## Trypanosoma cruzi C4B63_39g359, Uncharacterized protein

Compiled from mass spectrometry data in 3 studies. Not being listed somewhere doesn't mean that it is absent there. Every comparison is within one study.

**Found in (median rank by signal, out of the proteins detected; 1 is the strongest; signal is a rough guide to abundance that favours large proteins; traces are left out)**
* cultured cells (Trypanosoma cruzi with Rattus norvegicus)  #520 of 3100 (1 study)
* cultured cells  #540 of 3200 (1 study)
* trypomastigotes  #510 of 2300 (1 study)

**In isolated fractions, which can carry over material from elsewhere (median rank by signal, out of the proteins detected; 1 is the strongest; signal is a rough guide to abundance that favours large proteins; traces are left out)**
* cultured cells, soluble fraction  #320 of 2000 (1 study)

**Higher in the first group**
* metacyclic trypomastigotes vs epimastigotes, in Trypanosoma cruzi Sylvio X10 metacyclic trypomastigotes purified from culture vs Trypanosoma cruzi Sylvio X10 epimastigotes from axenic culture: 3.3× (n=4)
* cell-derived trypomastigotes vs epimastigotes, in Trypanosoma cruzi Sylvio X10 cell culture-derived trypomastigotes from infected H9-C2 cardiomyocyte cultures vs Trypanosoma cruzi Sylvio X10 epimastigotes from axenic culture: 2.6× (n=4)